Rdh7, Retinol dehydrogenase 7, Rattus norvegicus

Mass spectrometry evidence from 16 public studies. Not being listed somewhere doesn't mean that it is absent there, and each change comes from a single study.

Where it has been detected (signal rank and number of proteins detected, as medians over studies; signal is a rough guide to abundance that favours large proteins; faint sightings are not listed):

  primary hepatocytes | #59 of 2200 (1 study)
  liver microtissues | #84 of 880 (1 study)
  liver | #160 of 3000 (12 studies, middle half 140 to 220)
  spinal cord | #4500 of 7100 (1 study)

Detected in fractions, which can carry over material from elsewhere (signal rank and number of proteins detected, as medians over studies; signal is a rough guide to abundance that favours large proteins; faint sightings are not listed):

  liver, microsomes | #22 of 5400 (1 study)

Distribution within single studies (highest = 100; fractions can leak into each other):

  liver 100

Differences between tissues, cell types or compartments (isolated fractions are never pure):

  Rattus norvegicus; brain vs liver: quantified only in liver (n=3)
  Rattus norvegicus; kidney vs liver: quantified only in liver (n=3)
  Rattus norvegicus; liver vs brain: quantified only in liver (n=8, technical repeats)
  Rattus norvegicus; testis vs liver, both fresh frozen: quantified only in liver frozen (n=4)
  Rattus norvegicus; testis vs liver: quantified only in liver (n=3)